Title: Aurkc – Aurora kinase C in Mus musculus [O88445]

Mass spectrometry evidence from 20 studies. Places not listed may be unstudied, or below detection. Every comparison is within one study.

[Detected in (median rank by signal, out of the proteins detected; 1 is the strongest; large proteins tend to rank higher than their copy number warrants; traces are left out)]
* oocytes	no. 1500 of 3700 (3 studies, 1000 to 2700)
* oocytes and preimplantation embryos	no. 1300 of 2600 (1 study)
* metaphase II oocytes	no. 1100 of 1600 (1 study)
* MII oocytes	no. 2400 of 5200 (2 studies, 1800 to 3000)
* embryonic stem cells	no. 2900 of 7200 (5 studies, 2400 to 3900)
* late 1-cell embryo	no. 2600 of 5200 (2 studies, 1700 to 3400)
* CGR8 cells	no. 3100 of 6000 (1 study)
* round spermatids	no. 4700 of 7000 (1 study)

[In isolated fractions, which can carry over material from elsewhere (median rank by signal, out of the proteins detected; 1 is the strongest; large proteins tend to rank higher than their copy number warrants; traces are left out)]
* pachytene/diplotene/diakinesis spermatocytes, chromatin	no. 560 of 2000 (1 study)

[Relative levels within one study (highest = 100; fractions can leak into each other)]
* late 1-cell embryo 100, MII oocytes 94, late 2-cell embryo 36

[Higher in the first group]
* chromatin purified by SPACE from 46C mouse embryonic stem cells | 2i + LIF medium vs serum + LIF medium | 5.5x (n=2)
* 46C mouse embryonic stem cells | 2i + LIF medium vs serum + LIF medium | 1.7x (n=2)
* sorted male germ cells from mouse testis | early diplotene vs late pachytene spermatocytes | 1.7x (n=3)

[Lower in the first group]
* cultured early preimplantation embryos of mice | cycloheximide (9 h) vs untreated (9 h) | 2.9x (n=2)
* mouse embryonic stem cells (E14TG2a) differentiated towards epiblast-like cells | 48 h of epiblast-like cell induction vs untreated | 3.5x (n=4)
* mouse embryonic stem cells (E14TG2a) differentiated towards epiblast-like cells | 72 h of epiblast-like cell induction vs untreated | 13x (n=4)
* mouse E14Tg2a embryonic stem cells | serum/LIF steady state vs 2iL ground state | quantified only in 2iL ground state (n=3)
* mouse E14Tg2a embryonic stem cells | 2iL to serum/LIF for 1 day vs 2iL | quantified only in 2iL ground state (n=3)
* mouse E14Tg2a embryonic stem cells | 2iL to serum/LIF for 7 days vs 2iL | quantified only in 2iL ground state (n=3)
* mouse E14Tg2a embryonic stem cells | CHIR99021 only (PD0325901 withdrawn) for 1 day vs 2iL | 2.9x (n=3); this study has 3 more such comparisons
* mouse embryonic stem cell-derived gastruloids | 48 h vs 0 h | quantified only in 0 h (n=3)
* mouse embryonic stem cell-derived gastruloids | 72 h vs 0 h | quantified only in 0 h (n=3)
* mouse embryonic stem cell-derived gastruloids | 96 h vs 0 h | quantified only in 0 h (n=3)
* late 2-cell embryos of B6D2F1 mice vs late 1-cell embryos of B6D2F1 mice | late 2-cell embryos vs late 1-cell embryos | 2.8x (n=2)
* mouse oocytes and preimplantation embryos | late 2-cell embryo vs late 1-cell embryo | 2.1x (n=3)
* oocyte-like cells (mini-oocytes) induced in culture from mouse embryonic stem cells vs fully grown oocytes collected from ovaries of mice | 4F mini-oocytes (day 21) vs in vivo fully grown oocytes | 2.4x (n=3)
* oocyte-like cells (mini-oocytes) induced in culture from mouse embryonic stem cells vs fully grown oocytes collected from ovaries of mice | 8F mini-oocytes (day 21) vs in vivo fully grown oocytes | 2.8x (n=3)
* sorted male germ cells from mouse testis | round spermatids vs late diplotene spermatocytes | 2.7x (n=3)

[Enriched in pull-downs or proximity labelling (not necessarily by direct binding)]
* nuclear extracts of mouse embryonic stem cells incubated with beads | Klf2 pull-down vs control pull-down | 2.5x (n=2, technical repeats)
* anti-GFP pull-downs from nuclear extracts of mouse E14 embryonic stem cells | Mta2-GFP pull-down vs untagged control pull-down, both after Mbd3 deletion | 2.2x (n=3, technical repeats)
* streptavidin pull-downs after antibody-targeted ProtA-Turbo biotinylation in mouse embryonic stem cells | H3K9me3-targeted ProtA-Turbo vs IgG-targeted control, in Suv39h1/2 double knockout cells | 2.6x (n=3)

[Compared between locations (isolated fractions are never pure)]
* FACS-sorted cells from mouse embryonic stem cell-derived gastruloids | BFP-positive vs reporter-negative cells | quantified only in BFP-positive (n=3)